Rpn3, Probable 26S proteasome non-ATPase regulatory subunit 3 in Drosophila melanogaster [P25161]

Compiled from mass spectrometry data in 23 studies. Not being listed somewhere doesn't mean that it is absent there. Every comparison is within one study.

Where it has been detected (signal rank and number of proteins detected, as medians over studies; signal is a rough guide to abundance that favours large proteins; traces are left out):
- preblastoderm embryo extract; no. 85 of 2500 (1 study)
- prepupa; no. 240 of 6900 (1 study)
- S2R+ cells; no. 290 of 4200 (1 study)
- testis; no. 400 of 5700 (1 study)
- larva; no. 440 of 5100 (2 studies, 220 to 660)
- whole body; no. 370 of 3100 (3 studies, 120 to 550)
- S2 cells; no. 380 of 1400 (1 study)
- head; no. 710 of 4600 (4 studies, 240 to 1400)
- S2 cells (Drosophila melanogaster with Cricket paralysis virus); no. 390 of 1400 (1 study)
- embryo; no. 430 of 1600 (1 study)
- midgut; no. 430 of 1400 (3 studies, 380 to 870)
- flight muscle; no. 690 of 2200 (1 study)
- trachea; no. 410 of 700 (1 study)
- male accessory gland; no. 980 of 1500 (1 study)
- female reproductive tract; no. 1100 of 1700 (1 study)

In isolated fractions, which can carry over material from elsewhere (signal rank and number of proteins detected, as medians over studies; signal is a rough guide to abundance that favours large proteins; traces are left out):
- ovarian somatic cells, chromatin; no. 100 of 690 (1 study)
- L2-4 cells, cytoplasm; no. 310 of 3300 (1 study)
- L2-4 cells, membranes; no. 460 of 3900 (1 study)
- L2-4 cells, soluble nuclear extract; no. 570 of 3800 (1 study)
- L2-4 cells, chromatin; no. 680 of 3400 (1 study)
- S2 cells, lipid droplets; no. 1200 of 4100 (1 study)

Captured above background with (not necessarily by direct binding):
- anti-GFP pull-downs from 0-2 hour old Drosophila melanogaster embryos; GFP-Muskelin pull-down vs non-transgenic control pull-down: quantified only in GFP-Muskelin (n=2)
- anti-dCoREST pull-downs from nuclear extracts of Drosophila melanogaster S2 cells; anti-dCoREST pull-down vs IgG control: 3-fold (n=4)